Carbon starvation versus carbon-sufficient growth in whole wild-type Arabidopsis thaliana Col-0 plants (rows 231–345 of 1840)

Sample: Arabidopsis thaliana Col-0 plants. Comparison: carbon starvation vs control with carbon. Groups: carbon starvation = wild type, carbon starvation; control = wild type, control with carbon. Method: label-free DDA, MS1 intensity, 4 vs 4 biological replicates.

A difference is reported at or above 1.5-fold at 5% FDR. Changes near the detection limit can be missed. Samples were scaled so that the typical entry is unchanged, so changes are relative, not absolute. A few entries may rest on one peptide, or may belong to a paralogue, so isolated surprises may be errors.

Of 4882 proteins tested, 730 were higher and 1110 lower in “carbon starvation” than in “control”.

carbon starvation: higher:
{"gene": "At5g07080", "description": "HXXXD-type acyl-transferase family protein", "fold": "5.2-fold", "replicates_agreeing": "4/4", "q": "2e-05"}
{"gene": "ALDH7B4", "description": "Aldehyde dehydrogenase family 7 member B4", "fold": "5.1-fold", "replicates_agreeing": "4/4", "q": "1e-08"}
{"gene": "ChiC", "description": "Class V chitinase", "fold": "5.1-fold", "replicates_agreeing": "4/4", "q": 0.0003}
{"gene": "RD21C", "description": "Probable cysteine protease RD21C", "fold": "5.1-fold", "replicates_agreeing": "4/4", "q": "3e-08"}
{"gene": "STP1", "description": "Sugar transport protein 1", "fold": "5-fold", "replicates_agreeing": "4/4", "q": "2e-07"}
{"gene": "At3g15450", "description": "Aluminum induced protein with YGL and LRDR motifs", "fold": "4.9-fold", "replicates_agreeing": "4/4", "q": "6e-08"}
{"gene": "XYLA", "description": "Xylose isomerase", "fold": "4.9-fold", "replicates_agreeing": "4/4", "q": "7e-10"}
{"gene": "RD21A", "description": "Cysteine proteinase RD21A", "fold": "4.8-fold", "replicates_agreeing": "4/4", "q": "3e-09"}
{"gene": "OSM34", "description": "Osmotin-like protein OSM34", "fold": "4.7-fold", "replicates_agreeing": "4/4", "q": "5e-05"}
{"gene": "PPDK", "description": "Pyruvate, phosphate dikinase 1, chloroplastic", "fold": "4.7-fold", "replicates_agreeing": "4/4", "q": "1e-08"}
{"gene": "ABCG38", "description": "ABC transporter G family member 38", "fold": "4.7-fold", "replicates_agreeing": "4/4", "q": "5e-06"}
{"gene": "WEB1", "description": "Protein WEAK CHLOROPLAST MOVEMENT UNDER BLUE LIGHT 1", "fold": "4.6-fold", "replicates_agreeing": "4/4", "q": "6e-07"}
{"gene": "FER1", "description": "Ferritin-1, chloroplastic", "fold": "4.6-fold", "replicates_agreeing": "4/4", "q": "8e-08"}
{"gene": "ALB4", "description": "ALBINO3-like protein 1, chloroplastic", "fold": "4.6-fold", "replicates_agreeing": "4/4", "q": 0.02}
{"gene": "AAP1", "description": "Amino acid permease 1", "fold": "4.5-fold", "replicates_agreeing": "4/4", "q": 0.0006}
{"gene": "PGL1", "description": "Probable 6-phosphogluconolactonase 1", "fold": "4.5-fold", "replicates_agreeing": "4/4", "q": 0.0005}
{"gene": "At3g05730", "description": "Defensin-like protein 205", "fold": "4.5-fold", "replicates_agreeing": "4/4", "q": 0.002}
{"gene": "At4g22470", "description": "DOUBLE HYBRID PROLINE-RICH PROTEIN 1", "fold": "4.4-fold", "replicates_agreeing": "4/4", "q": "8e-06"}
{"gene": "GH3.6", "description": "Indole-3-acetic acid-amido synthetase GH3.6", "fold": "4.4-fold", "replicates_agreeing": "4/4", "q": "4e-06"}
{"gene": "LPXK", "description": "Probable tetraacyldisaccharide 4'-kinase, mitochondrial", "fold": "4.4-fold", "replicates_agreeing": "4/4", "q": 0.0004}
{"gene": "HAC5", "description": "Histone acetyltransferase HAC5", "fold": "4.3-fold", "replicates_agreeing": "4/4", "q": "3e-05"}
{"gene": "At2g43465", "description": "RNA-binding ASCH domain protein", "fold": "4.3-fold", "replicates_agreeing": "4/4", "q": "9e-05"}
{"gene": "At5g25770", "description": "Alpha/beta-Hydrolases superfamily protein", "fold": "4.3-fold", "replicates_agreeing": "4/4", "q": "6e-05"}
{"gene": "At5g38940", "description": "Germin-like protein subfamily 1 member 11", "fold": "4.2-fold", "replicates_agreeing": "4/4", "q": 0.005}
{"gene": "PER21", "description": "Peroxidase 21", "fold": "4.2-fold", "replicates_agreeing": "4/4", "q": "2e-07"}
{"gene": "DRM1", "description": "Dormancy-associated protein 1", "fold": "4.2-fold", "replicates_agreeing": "4/4", "q": 0.0001}
{"gene": "At1g80180", "description": "MAPK kinase substrate protein At1g80180", "fold": "4.2-fold", "replicates_agreeing": "4/4", "q": "6e-05"}
{"gene": "UGE1", "description": "Bifunctional UDP-glucose 4-epimerase and UDP-xylose 4-epimerase 1", "fold": "4.2-fold", "replicates_agreeing": "4/4", "q": "6e-09"}
{"gene": "At1g64760", "description": "Glucan endo-1,3-beta-glucosidase 8", "fold": "4.1-fold", "replicates_agreeing": "4/4", "q": 0.04}
{"gene": "GDH2", "description": "Glutamate dehydrogenase 2", "fold": "4-fold", "replicates_agreeing": "4/4", "q": "3e-09"}
{"gene": "QWRF3", "description": "QWRF motif-containing protein 3", "fold": "4-fold", "replicates_agreeing": "4/4", "q": "2e-05"}
{"gene": "MCCA", "description": "Methylcrotonoyl-CoA carboxylase subunit alpha, mitochondrial", "fold": "4-fold", "replicates_agreeing": "4/4", "q": "1e-07"}
{"gene": "UBA2C", "description": "UBP1-associated protein 2C", "fold": "4-fold", "replicates_agreeing": "4/4", "q": 0.002}
{"gene": "UGT85A1", "description": "UDP-glycosyltransferase 85A1", "fold": "4-fold", "replicates_agreeing": "4/4", "q": "1e-06"}
{"gene": "PER51", "description": "Peroxidase 51", "fold": "4-fold", "replicates_agreeing": "4/4", "q": 0.01}
{"gene": "At3g51000", "description": "soluble epoxide hydrolase", "fold": "4-fold", "replicates_agreeing": "4/4", "q": "8e-07"}
{"gene": "ETFQO", "description": "Electron transfer flavoprotein-ubiquinone oxidoreductase, mitochondrial", "fold": "3.9-fold", "replicates_agreeing": "4/4", "q": 0.003}
{"gene": "GLY3", "description": "Persulfide dioxygenase ETHE1 homolog, mitochondrial", "fold": "3.9-fold", "replicates_agreeing": "4/4", "q": "2e-07"}
{"gene": "AT5G57860.2", "description": "", "fold": "3.9-fold", "replicates_agreeing": "4/4", "q": 0.006}
{"gene": "At1g30700", "description": "Berberine bridge enzyme-like 8", "fold": "3.9-fold", "replicates_agreeing": "4/4", "q": "9e-05"}
{"gene": "DMR6", "description": "Protein DOWNY MILDEW RESISTANCE 6", "fold": "3.9-fold", "replicates_agreeing": "4/4", "q": "1e-05"}
{"gene": "HPD", "description": "4-hydroxyphenylpyruvate dioxygenase", "fold": "3.8-fold", "replicates_agreeing": "4/4", "q": "1e-08"}
{"gene": "TPS16", "description": "Putative terpenoid synthase 16", "fold": "3.8-fold", "replicates_agreeing": "4/4", "q": "9e-05"}
{"gene": "GULLO2", "description": "L-gulonolactone oxidase 2", "fold": "3.8-fold", "replicates_agreeing": "4/4", "q": 0.0002}
{"gene": "At1g23130", "description": "At1g23130/T26J12_10", "fold": "3.7-fold", "replicates_agreeing": "4/4", "q": "6e-07"}
{"gene": "At4g36440", "description": "G-protein coupled receptor", "fold": "3.7-fold", "replicates_agreeing": "4/4", "q": "2e-05"}
{"gene": "SCPL35", "description": "Serine carboxypeptidase-like 35", "fold": "3.7-fold", "replicates_agreeing": "4/4", "q": 0.003}
{"gene": "ALAAT2", "description": "Alanine aminotransferase 2, mitochondrial", "fold": "3.7-fold", "replicates_agreeing": "4/4", "q": 0.02}
{"gene": "At4g17650", "description": "(thale cress) hypothetical protein", "fold": "3.7-fold", "replicates_agreeing": "4/4", "q": "3e-06"}
{"gene": "At1g21680", "description": "DPP6 N-terminal domain-like protein", "fold": "3.6-fold", "replicates_agreeing": "4/4", "q": "8e-06"}
{"gene": "ALDH6B2", "description": "Methylmalonate-semialdehyde dehydrogenase [acylating], mitochondrial", "fold": "3.6-fold", "replicates_agreeing": "4/4", "q": "2e-08"}
{"gene": "MCCB", "description": "Methylcrotonoyl-CoA carboxylase beta chain, mitochondrial", "fold": "3.6-fold", "replicates_agreeing": "4/4", "q": "2e-08"}
{"gene": "NAR1", "description": "Protein NAR1", "fold": "3.5-fold", "replicates_agreeing": "4/4", "q": 0.003}
{"gene": "At4g01870", "description": "TolB protein-like protein", "fold": "3.5-fold", "replicates_agreeing": "4/4", "q": "6e-06"}
{"gene": "HIPL2", "description": "HIPL2 protein", "fold": "3.5-fold", "replicates_agreeing": "4/4", "q": 0.01}
{"gene": "At1g10140", "description": "At1g10140", "fold": "3.5-fold", "replicates_agreeing": "4/4", "q": 0.002}

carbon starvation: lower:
{"gene_name": "AHASS1", "name": "Acetolactate synthase small subunit 1, chloroplastic", "fold": "7.1-fold", "replicates_agreeing": "4/4", "q": "1e-05"}
{"gene_name": "GMD1", "name": "GDP-mannose 4,6 dehydratase 1", "fold": "7.1-fold", "replicates_agreeing": "4/4", "q": 0.001}
{"gene_name": "DRG3", "name": "Developmentally-regulated G-protein 3", "fold": "7-fold", "replicates_agreeing": "3/3", "q": 0.0001}
{"gene_name": "JAL41", "name": "Jacalin-related lectin 41", "fold": "7-fold", "replicates_agreeing": "4/4", "q": 0.0003}
{"gene_name": "TOC33", "name": "Translocase of chloroplast 33, chloroplastic", "fold": "7-fold", "replicates_agreeing": "4/4", "q": "2e-05"}
{"gene_name": "AIG2LC", "name": "AIG2-like protein C", "fold": "6.9-fold", "replicates_agreeing": "4/4", "q": "3e-06"}
{"gene_name": "PLT5", "name": "Polyol transporter 5", "fold": "6.8-fold", "replicates_agreeing": "2/2", "q": 0.0005}
{"gene_name": "At4g26130", "name": "AT4g26130/F20B18_240", "fold": "6.8-fold", "replicates_agreeing": "2/2", "q": 0.0005}
{"gene_name": "AT3G13740.3", "name": "", "fold": "6.7-fold", "replicates_agreeing": "4/4", "q": 0.03}
{"gene_name": "ABC1K8", "name": "Protein ACTIVITY OF BC1 COMPLEX KINASE 8, chloroplastic", "fold": "6.7-fold", "replicates_agreeing": "3/3", "q": "4e-05"}
{"gene_name": "AK2", "name": "Aspartokinase 2, chloroplastic", "fold": "6.6-fold", "replicates_agreeing": "4/4", "q": 0.0007}
{"gene_name": "AT1G50520.1", "name": "cytochrome P450, family 705, subfamily A, polypeptide 27", "fold": "6.5-fold", "replicates_agreeing": "3/3", "q": 0.0002}
{"gene_name": "RBP47A", "name": "Polyadenylate-binding protein RBP47A", "fold": "6.5-fold", "replicates_agreeing": "4/4", "q": "1e-06"}
{"gene_name": "At5g53620", "name": "DUF7725 domain-containing protein", "fold": "6.5-fold", "replicates_agreeing": "4/4", "q": 0.02}
{"gene_name": "At2g04520", "name": "Eukaryotic translation initiation factor 4C", "fold": "6.4-fold", "replicates_agreeing": "4/4", "q": 0.0003}
{"gene_name": "PRMT3", "name": "Probable protein arginine N-methyltransferase 3", "fold": "6.4-fold", "replicates_agreeing": "4/4", "q": "1e-05"}
{"gene_name": "TOL2", "name": "TOM1-like protein 2", "fold": "6.4-fold", "replicates_agreeing": "4/4", "q": 0.002}
{"gene_name": "At2g26200", "name": "tRNA methyltransferase 140a", "fold": "6.3-fold", "replicates_agreeing": "4/4", "q": "3e-05"}
{"gene_name": "ADK", "name": "Adenylate kinase 1, chloroplastic", "fold": "6.3-fold", "replicates_agreeing": "4/4", "q": "4e-07"}
{"gene_name": "MLO2", "name": "MLO-like protein 2", "fold": "6.2-fold", "replicates_agreeing": "4/4", "q": "6e-05"}
{"gene_name": "FAD7", "name": "sn-2 acyl-lipid omega-3 desaturase (ferredoxin), chloroplastic", "fold": "6.2-fold", "replicates_agreeing": "2/2", "q": "9e-05"}
{"gene_name": "AT1G25260.1", "name": "REDUCED POLLEN NUMBER 1, REDUCED POLLEN NUMBER", "fold": "6.1-fold", "replicates_agreeing": "4/4", "q": 0.0002}
{"gene_name": "At5g12110", "name": "Elongation factor 1-beta 1", "fold": "6.1-fold", "replicates_agreeing": "4/4", "q": 0.006}
{"gene_name": "PEP", "name": "RNA-binding KH domain-containing protein PEPPER", "fold": "6.1-fold", "replicates_agreeing": "2/2", "q": 0.003}
{"gene_name": "CM1", "name": "Chorismate mutase 1, chloroplastic", "fold": "6-fold", "replicates_agreeing": "4/4", "q": "4e-06"}
{"gene_name": "At2g18110", "name": "Elongation factor 1-delta 2", "fold": "6-fold", "replicates_agreeing": "4/4", "q": 0.0006}
{"gene_name": "NAP1;3", "name": "Nucleosome assembly protein 1;3", "fold": "6-fold", "replicates_agreeing": "4/4", "q": 0.003}
{"gene_name": "At5g24060", "name": "Pentatricopeptide repeat (PPR) superfamily protein", "fold": "5.9-fold", "replicates_agreeing": "4/4", "q": 0.0002}
{"gene_name": "PGIP1", "name": "Polygalacturonase inhibitor 1", "fold": "5.9-fold", "replicates_agreeing": "4/4", "q": "3e-06"}
{"gene_name": "ECT3", "name": "YTH domain-containing protein ECT3", "fold": "5.9-fold", "replicates_agreeing": "4/4", "q": "9e-07"}
{"gene_name": "RHON1", "name": "Rho-N domain-containing protein 1, chloroplastic", "fold": "5.9-fold", "replicates_agreeing": "4/4", "q": 0.0001}
{"gene_name": "HP30-1", "name": "Chloroplastic import inner membrane translocase subunit HP30-1", "fold": "5.9-fold", "replicates_agreeing": "4/4", "q": "7e-05"}
{"gene_name": "At2g43590", "name": "Endochitinase At2g43590", "fold": "5.8-fold", "replicates_agreeing": "2/2", "q": 0.0003}
{"gene_name": "At2g32600", "name": "At2g32600/T26B15.16", "fold": "5.8-fold", "replicates_agreeing": "4/4", "q": 0.002}
{"gene_name": "IPMS2", "name": "2-isopropylmalate synthase 2, chloroplastic", "fold": "5.8-fold", "replicates_agreeing": "4/4", "q": "2e-05"}
{"gene_name": "At2g07360", "name": "TPLATE-associated SH3 domain containing protein", "fold": "5.7-fold", "replicates_agreeing": "4/4", "q": 0.0004}
{"gene_name": "FLN2", "name": "Fructokinase-like 2, chloroplastic", "fold": "5.7-fold", "replicates_agreeing": "4/4", "q": 0.006}
{"gene_name": "TAR2", "name": "Tryptophan aminotransferase-related protein 2", "fold": "5.7-fold", "replicates_agreeing": "4/4", "q": "3e-05"}
{"gene_name": "AGP31", "name": "Non-classical arabinogalactan protein 31", "fold": "5.7-fold", "replicates_agreeing": "4/4", "q": "4e-05"}
{"gene_name": "PDX2", "name": "Probable pyridoxal 5'-phosphate synthase subunit PDX2", "fold": "5.7-fold", "replicates_agreeing": "4/4", "q": 0.002}
{"gene_name": "AT3G49990.1", "name": "", "fold": "5.6-fold", "replicates_agreeing": "4/4", "q": 0.007}
{"gene_name": "CHLM", "name": "Magnesium protoporphyrin IX methyltransferase, chloroplastic", "fold": "5.6-fold", "replicates_agreeing": "4/4", "q": "8e-06"}
{"gene_name": "SUVH9", "name": "Histone-lysine N-methyltransferase family member SUVH9", "fold": "5.6-fold", "replicates_agreeing": "2/2", "q": 0.0002}
{"gene_name": "PRORP1", "name": "Proteinaceous RNase P 1, chloroplastic/mitochondrial", "fold": "5.5-fold", "replicates_agreeing": "3/3", "q": 0.01}
{"gene_name": "SBT1.8", "name": "Subtilisin-like protease SBT1.8", "fold": "5.5-fold", "replicates_agreeing": "4/4", "q": 0.0002}
{"gene_name": "HMGB4", "name": "High mobility group B protein 4", "fold": "5.4-fold", "replicates_agreeing": "4/4", "q": 0.005}
{"gene_name": "NAP1;2", "name": "Nucleosome assembly protein 1;2", "fold": "5.4-fold", "replicates_agreeing": "4/4", "q": 0.0006}
{"gene_name": "At4g17270", "name": "Putative MO25-like protein At4g17270", "fold": "5.4-fold", "replicates_agreeing": "4/4", "q": "7e-05"}
{"gene_name": "At1g21660", "name": "AT1G21660 protein", "fold": "5.3-fold", "replicates_agreeing": "4/4", "q": 0.0005}
{"gene_name": "CHLH", "name": "Magnesium-chelatase subunit ChlH, chloroplastic", "fold": "5.3-fold", "replicates_agreeing": "4/4", "q": "4e-06"}
{"gene_name": "GLUTRBP", "name": "Glutamyl-tRNA reductase-binding protein, chloroplastic", "fold": "5.3-fold", "replicates_agreeing": "3/3", "q": "6e-05"}
{"gene_name": "At1g53900", "name": "Translation initiation factor eIF2B subunit alpha", "fold": "5.3-fold", "replicates_agreeing": "2/2", "q": 0.0004}
{"gene_name": "At4g28210", "name": "embryo defective 1923", "fold": "5.3-fold", "replicates_agreeing": "3/3", "q": "4e-05"}
{"gene_name": "REC2", "name": "Protein REDUCED CHLOROPLAST COVERAGE 2", "fold": "5.3-fold", "replicates_agreeing": "4/4", "q": "1e-06"}
{"gene_name": "At1g30230", "name": "Elongation factor 1-delta 1", "fold": "5.2-fold", "replicates_agreeing": "4/4", "q": 0.0007}
{"gene_name": "MAM1", "name": "Methylthioalkylmalate synthase 1, chloroplastic", "fold": "5.2-fold", "replicates_agreeing": "4/4", "q": "1e-06"}
{"gene_name": "At3g12080", "name": "embryo defective 2738", "fold": "5.1-fold", "replicates_agreeing": "4/4", "q": 0.0001}

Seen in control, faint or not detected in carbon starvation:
{"symbol": "At1g58110", "description": "Basic-leucine zipper (BZIP) transcription factor family protein", "replicates_detected": "4/4"}
{"symbol": "At3g51470", "description": "Probable protein phosphatase 2C 47", "replicates_detected": "4/4"}